# Glycinamide ribonucleotide

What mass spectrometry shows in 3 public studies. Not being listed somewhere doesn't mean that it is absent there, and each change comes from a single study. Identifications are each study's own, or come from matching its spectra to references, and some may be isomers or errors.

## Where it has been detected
* larva (Danio rerio): 1 study
* skeletal muscle (Mus musculus): 1 study
* soft tissue sarcoma (Mus musculus): 1 study
* bone marrow-derived macrophages (Mus musculus): 1 study

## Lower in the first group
* bone marrow-derived macrophages from mice, cultured with L929-conditioned medium | LPS priming and ATP stimulation vs untreated | 2.2x (n=4)